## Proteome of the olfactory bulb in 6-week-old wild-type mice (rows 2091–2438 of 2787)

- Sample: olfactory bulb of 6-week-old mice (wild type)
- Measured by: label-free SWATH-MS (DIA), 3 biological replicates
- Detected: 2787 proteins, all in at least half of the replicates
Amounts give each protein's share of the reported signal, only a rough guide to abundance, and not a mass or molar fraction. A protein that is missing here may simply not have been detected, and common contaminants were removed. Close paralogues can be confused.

| gene name | protein id | share (ppm) |
| --- | --- | --- |
| Lgi1 | Q9JIA1 | 35 |
| Iqsec2 | E9QAD8 | 35 |
| Iah1 | Q9DB29 | 35 |
| H2-Q10 | P01898 | 35 |
| Fam114a2 | Q8VE88 | 35 |
| Kcna2 | P63141 | 35 |
| Sorl1 | O88307 | 35 |
| Snrnp40 | Q6PE01 | 35 |
| Acbd3 | A0A0R4J079 | 35 |
| Niban2 | Q8R1F1 | 34 |
| Trappc9 | Q3U0M1 | 34 |
| Q9CYS6 | Q9CYS6 | 34 |
| Nckipsd | Q9ESJ4 | 34 |
| Rprd1b | A0A0R4J195 | 34 |
| Wipi2 | Q80W47 | 34 |
| Rnf214 | Q8BFU3 | 34 |
| Abi2 | Q6AXH6 | 34 |
| Tp53bp1 | P70399 | 34 |
| Tmem33 | A0A0R4J1Z3 | 34 |
| Rundc3a | O08576 | 34 |
| Ubfd1 | Q78JW9 | 34 |
| Rapgef2 | A0A0A6YWG7 | 34 |
| Plgrkt | Q9D3P8 | 34 |
| Gabrb3 | P63080 | 34 |
| Gmpr | Q9DCZ1 | 34 |
| Crat | H7BX88 | 34 |
| Scyl2 | G5E8J9 | 34 |
| Sptbn4 | E9PX29 | 34 |
| Gcc2 | E9PWI6 | 33 |
| Ablim3 | Q69ZX8 | 33 |
| Tnik | B2RQ80 | 33 |
| Stx6 | Q9JKK1 | 33 |
| Bckdhb | Q6P3A8 | 33 |
| Nrip3 | Q6GQT2 | 33 |
| Ripor1 | Q68FE6 | 33 |
| Tcp11l1 | Q8BTG3 | 33 |
| Rap1gap | A2ALS5 | 33 |
| Rbm10 | Q99KG3 | 33 |
| Gfer | A0A3Q4EGL6 | 33 |
| Acbd6 | Q9D061 | 33 |
| Gucy1a2 | F8VQK3 | 33 |
| Trim9 | E9QLH4 | 33 |
| Osgep | A0A0R4J1Y3 | 33 |
| Rad21 | Q61550 | 33 |
| Tbc1d17 | Q8BYH7 | 33 |
| Col4a1 | P02463 | 33 |
| Copg2 | Q9QXK3 | 33 |
| Synj2bp | Q9D6K5 | 33 |
| Nol3 | Q9D1X0 | 33 |
| Glg1 | F8WHM5 | 33 |
| Srp68 | A2AAN2 | 33 |
| Irf2bpl | Q8K3X4 | 32 |
| Galm | Q8K157 | 32 |
| Ghitm | Q91VC9 | 32 |
| Epb41 | P48193 | 32 |
| Cspg5 | Q71M36 | 32 |
| Fcsk | Q7TMC8 | 32 |
| Cpne3 | Q8BT60 | 32 |
| C1qa | P98086 | 32 |
| Serpini1 | O35684 | 32 |
| Dgki | D3YWQ0 | 32 |
| Igbp1 | Q61249 | 32 |
| Mia3 | Q8BI84 | 32 |
| Prnp | P04925 | 32 |
| Agpat3 | Q9D517 | 32 |
| Nipsnap3b | Q9CQE1 | 32 |
| Rgs12 | E9Q652 | 32 |
| Dennd10 | Q9D8N2 | 32 |
| Serbp1 | Q9CY58 | 32 |
| Vps45 | P97390 | 32 |
| Rpl32 | P62911 | 32 |
| Pitpnm2 | E9PYJ7 | 32 |
| Micu1 | Q8VCX5 | 32 |
| Arpc1b | Q91Z25 | 32 |
| Gpt2 | Q8BGT5 | 32 |
| Supt5h | O55201 | 32 |
| Aplp1 | Q03157 | 32 |
| Rpl17 | Q9CPR4 | 31 |
| Bcl2l1 | Q9QWX2 | 31 |
| Ech1 | O35459 | 31 |
| Dock3 | F8VPQ1 | 31 |
| Tcerg1 | Q8CGF7 | 31 |
| Ranbp2 | Q9ERU9 | 31 |
| Xpo5 | Q924C1 | 31 |
| Ociad1 | Q9CRD0 | 31 |
| Sec23ip | G3X928 | 31 |
| Aldh1a2 | Q62148 | 31 |
| Slc16a1 | P53986 | 31 |
| Hycc2 | Q8C729 | 31 |
| Grm1 | P97772 | 31 |
| Dnaja3 | Q99M87 | 31 |
| Snx18 | Q8C788 | 31 |
| Ccsap | Q8QZT2 | 31 |
| Tomm20 | Q9DCC8 | 31 |
| Cntn4 | Q69Z26 | 31 |
| Mpp3 | Q6XE40 | 31 |
| Trnt1 | Q8K1J6 | 30 |
| Psme3 | P61290 | 30 |
| Tnc | Q80YX1 | 30 |
| Ppp1r11 | G3UZ30 | 30 |
| Islr | A0A1L1STF4 | 30 |
| Lrrc4b | P0C192 | 30 |
| Iqsec1 | A0A1D5RM83 | 30 |
| Ptpra | Q91V35 | 30 |
| Lactb | Q9EP89 | 30 |
| Sdr39u1 | Q5M8N4 | 30 |
| Cdkn1b | P46414 | 30 |
| Agrn | M0QWP1 | 30 |
| Gatm | Q9D964 | 30 |
| Hmga1 | Q3TE85 | 30 |
| Nrxn2 | E9PUM9 | 30 |
| Lyplal1 | Q3UFF7 | 30 |
| Lysmd1 | Q9D0E3 | 30 |
| Abcf3 | Q8K268 | 30 |
| Vps52 | Q8C754 | 30 |
| Slc7a5 | Q9Z127 | 30 |
| Rbm17 | Q8JZX4 | 30 |
| Eif2s2 | Q99L45 | 30 |
| Babam2 | Q8K3W0 | 30 |
| Hdac6 | A0A1B0GX25 | 30 |
| Nptxr | F7BX42 | 30 |
| Kyat3 | Q71RI9 | 29 |
| Nt5m | Q8VCE6 | 29 |
| Pcdh7 | E9Q2S0 | 29 |
| Ndufv3 | Q3U422 | 29 |
| Sphk2 | Q9JIA7 | 29 |
| Nck2 | O55033 | 29 |
| Usp10 | P52479 | 29 |
| Cpsf2 | O35218 | 29 |
| Pdpk1 | F2Z3X6 | 29 |
| Bacc1 | Q9DCT6 | 29 |
| Tmed9 | Q99KF1 | 29 |
| Lsm12 | Q9D0R8 | 29 |
| Agap1 | A0A087WRF2 | 29 |
| Rab35 | Q6PHN9 | 29 |
| Exoc5 | Q3TPX4 | 29 |
| Anapc1 | P53995 | 29 |
| Fth1 | P09528 | 29 |
| Dpp9 | Q8BVG4 | 29 |
| Gipc1 | Q9Z0G0 | 29 |
| Mblac2 | Q8BL86 | 29 |
| Arpin | Q9D0A3 | 29 |
| Gcn1 | E9PVA8 | 29 |
| Ube3c | Q80U95 | 29 |
| Wdr6 | Q99ME2 | 29 |
| Synrg | V9GXD9 | 29 |
| Gga3 | A2A9W7 | 29 |
| Abhd14b | E9QN99 | 29 |
| Vps11 | Q91W86 | 29 |
| Itgb1 | P09055 | 29 |
| Flot1 | O08917 | 29 |
| Ap1s1 | P61967 | 28 |
| Ube2v2 | Q9D2M8 | 28 |
| Ylpm1 | D3YWX2 | 28 |
| 0610009B22Rik | Q8R3W2 | 28 |
| Kank2 | Q8BX02 | 28 |
| Dmac2l | Q9CRA7 | 28 |
| Plcb4 | Q91UZ1 | 28 |
| Osbpl9 | A0A0A6YXH3 | 28 |
| Ftl1 | Q9CPX4 | 28 |
| Prex1 | Q69ZK0 | 28 |
| Rpl14 | Q9CR57 | 28 |
| Nup155 | A0A2R8VHH1 | 28 |
| Bcas1 | F7BNZ5 | 28 |
| Rfk | Q8CFV9 | 28 |
| Trappc12 | Q8K2L8 | 28 |
| Rpl24 | Q8BP67 | 28 |
| Hdac2 | A0A0R4J008 | 28 |
| Cpq | Q9WVJ3 | 28 |
| Rims3 | Q80U57 | 28 |
| Mff | E0CYB9 | 27 |
| Chmp2a | Q9DB34 | 27 |
| Cfdp1 | O88271 | 27 |
| Srrm1 | E9QKA4 | 27 |
| Dag1 | Q62165 | 27 |
| Prkar1b | D3Z0V6 | 27 |
| Nherf2 | Q9JHL1 | 27 |
| Plcg1 | A2A4A6 | 27 |
| Shank1 | D3YZU5 | 27 |
| Dnaja4 | Q9JMC3 | 27 |
| Fto | Q8BGW1 | 27 |
| Ctps1 | P70698 | 27 |
| Ubtf | A2AWT5 | 27 |
| Sgsm1 | B2RQR5 | 27 |
| Numa1 | E9Q7G0 | 27 |
| Dnajb4 | Q9D832 | 27 |
| Rufy1 | Q8BIJ7 | 27 |
| Ncbp1 | Q3UYV9 | 27 |
| Ccdc6 | D3YZP9 | 27 |
| Tmx4 | Q8C0L0 | 27 |
| Pcdh1 | Q8CFX3 | 27 |
| Snx9 | Q91VH2 | 27 |
| Ipcef1 | Q5DU31 | 27 |
| FAM120A | Q6A0A9 | 27 |
| Nup98 | A0A1B0GSX7 | 26 |
| Faf1 | P54731 | 26 |
| Cbr4 | Q91VT4 | 26 |
| Nudcd3 | Q8R1N4 | 26 |
| Dlgap1 | Q9D415 | 26 |
| Tbcc | A0A0R4J0M1 | 26 |
| Cul1 | Q9WTX6 | 26 |
| Eif3d | O70194 | 26 |
| Acsl1 | D3Z041 | 26 |
| Htatsf1 | Q8BGC0 | 26 |
| Myl9 | Q9CQ19 | 26 |
| Ctsz | Q9WUU7 | 26 |
| Rptor | A2ACM0 | 26 |
| Vasp | P70460 | 26 |
| Polr2m | A0A3B2WBC6 | 26 |
| Rhog | P84096 | 26 |
| Atp6ap2 | Q9CYN9 | 26 |
| Ankmy2 | Q3TPE9 | 26 |
| Ptpn9 | O35239 | 26 |
| Rpl15 | Q9CZM2 | 26 |
| Cryzl1 | Q921W4 | 25 |
| Slc38a3 | Q9DCP2 | 25 |
| Clip1 | D3Z2Z1 | 25 |
| Ttc1 | Q91Z38 | 25 |
| Kirrel2 | Q7TSU7 | 25 |
| Rps11 | P62281 | 25 |
| Pir | Q9D711 | 25 |
| Tbc1d9b | Q5SVR0 | 25 |
| Col1a2 | Q01149 | 25 |
| Hikeshi | Q9DD02 | 25 |
| Aldh3a2 | B1AV77 | 25 |
| Acsl3 | Q9CZW4 | 25 |
| Mon2 | B9EKJ3 | 25 |
| Ttyh1 | Q9D3A9 | 25 |
| Rgs6 | F6WDS8 | 25 |
| Pitpnm3 | Q3UHE1 | 25 |
| Cnot9 | Q9JKY0 | 25 |
| Dctn5 | Q9QZB9 | 25 |
| Tpbg | Q9Z0L0 | 25 |
| Galk2 | Q8BUU7 | 25 |
| Ivns1abp | Q920Q8 | 25 |
| Akt1 | P31750 | 25 |
| Aqp4 | A0A0R4J0Z3 | 25 |
| Ppp2r5b | Q6PD28 | 25 |
| Nasp | B1AU75 | 25 |
| Bles03 | Q8VD62 | 25 |
| Purg | Q8R4E6 | 25 |
| Lhpp | Q9D7I5 | 25 |
| Papss1 | Q6NZM8 | 25 |
| Top1 | Q04750 | 25 |
| Wdr48 | Q8BH57 | 25 |
| Apba1 | B2RUJ5 | 25 |
| Etnppl | E9PYH3 | 25 |
| Txnrd2 | J3QMQ8 | 24 |
| Pdp1 | A2AJQ0 | 24 |
| Mtmr1 | I7HJQ9 | 24 |
| Ift22 | Q9DAI2 | 24 |
| Grm5 | Q3UVX5 | 24 |
| Nup205 | A0A0J9YUD5 | 24 |
| Clasp1 | A0A087WRK0 | 24 |
| Hdgfl2 | Q3UMU9 | 24 |
| Arl6 | O88848 | 24 |
| Rbm12 | Q8R4X3 | 24 |
| Cntnap1 | O54991 | 24 |
| Pcif1 | P59114 | 24 |
| Nup54 | Q8BTS4 | 24 |
| Fdxr | Q61578 | 24 |
| Cog5 | Q8C0L8 | 24 |
| Dlg1 | D3Z3B8 | 24 |
| Drg1 | P32233 | 24 |
| Crabp1 | P62965 | 24 |
| Map7d1 | A8Y5P4 | 24 |
| Nudt9 | Q8BVU5 | 24 |
| Tigar | Q8BZA9 | 24 |
| Sv2c | Q69ZS6 | 24 |
| Uqcc2 | D3Z4C9 | 24 |
| Polr2g | P62488 | 24 |
| Casp6 | O08738 | 24 |
| Gale | Q8R059 | 23 |
| Castor2 | Q8CAB8 | 23 |
| H1f10 | Q80ZM5 | 23 |
| Sgpl1 | Q8R0X7 | 23 |
| Bag4 | Q8CI61 | 23 |
| Taco1 | Q8K0Z7 | 23 |
| Sympk | Q80X82 | 23 |
| Kidins220 | A0A1Y7VME9 | 23 |
| Mef2d | Q921S6 | 23 |
| Dap3 | G3X9M0 | 23 |
| Afdn | E9Q9C3 | 23 |
| Trappc5 | Q9CQA1 | 23 |
| Inpp5f | Q8CDA1 | 23 |
| Ksr1 | Q61097 | 23 |
| Elmo1 | Q8BPU7 | 23 |
| Arfgef1 | G3X9K3 | 23 |
| Rasal2 | E9PW37 | 23 |
| Hspb1 | P14602 | 23 |
| Kif21a | E9Q0J5 | 23 |
| Prrc1 | Q3UPH1 | 23 |
| Lrsam1 | Q80ZI6 | 23 |
| Cavin1 | O54724 | 23 |
| Prpf6 | Q91YR7 | 23 |
| Acp6 | Q8BP40 | 22 |
| Hip1r | Q9JKY5 | 22 |
| Gtpbp1 | O08582 | 22 |
| F8a1 | Q00558 | 22 |
| Fbxo41 | Q6NS60 | 22 |
| Obp1a | Q9D3H2 | 22 |
| Cnot7 | Q60809 | 22 |
| Bcar1 | Q61140 | 22 |
| Mettl26 | Q9DCS2 | 22 |
| Gga1 | Q8R0H9 | 22 |
| Syt12 | Q920N7 | 22 |
| Tprkb | Q8QZZ7 | 22 |
| Adck1 | Q9D0L4 | 22 |
| Cyp2j9 | Q924D1 | 22 |
| Dpp7 | Q9ET22 | 22 |
| Agpat1 | A0A0R4J263 | 22 |
| Oxsm | Q9D404 | 22 |
| Plcl1 | Q3USB7 | 22 |
| Wasl | Q91YD9 | 22 |
| Wdr5 | P61965 | 21 |
| Amer2 | A0A0R4J030 | 21 |
| Flnb | Q80X90 | 21 |
| Ajm1 | A2AJA9 | 21 |
| Ryr2 | F6U7V1 | 21 |
| Pex5 | D3Z600 | 21 |
| Cul2 | Q9D4H8 | 21 |
| Idi1 | G3XA48 | 21 |
| Fmo1 | P50285 | 21 |
| Pgm2 | Q7TSV4 | 21 |
| Mtdh | Q80WJ7 | 21 |
| Setd3 | Q91WC0 | 21 |
| Nt5c3b | Q3UFY7 | 21 |
| Washc5 | Q8C2E7 | 21 |
| Pank4 | Q80YV4 | 21 |
| Thbs1 | Q80YQ1 | 21 |
| Ndufaf7 | Q9CWG8 | 21 |
| Slc8a2 | Q8K596 | 21 |
| Ap3b1 | Q9Z1T1 | 21 |
| Nagk | Q9D997 | 21 |
| Emc7 | Q9EP72 | 21 |
| Inf2 | E9QLA5 | 21 |
| Kifbp | Q6ZPU9 | 21 |
| Prmt8 | Q6PAK3 | 21 |
| Iqgap1 | Q9JKF1 | 21 |
| Ubp1 | Q811S7 | 21 |
| Parva | Q9EPC1 | 20 |
| Myo16 | F8WGF8 | 20 |
| Elp1 | Q7TT37 | 20 |
| Ppm1f | Q8CGA0 | 20 |
| Rae1 | Q8C570 | 20 |
| Psph | Q99LS3 | 20 |
| Dmwd | Q08274 | 20 |
| Dhrs7b | Q99J47 | 20 |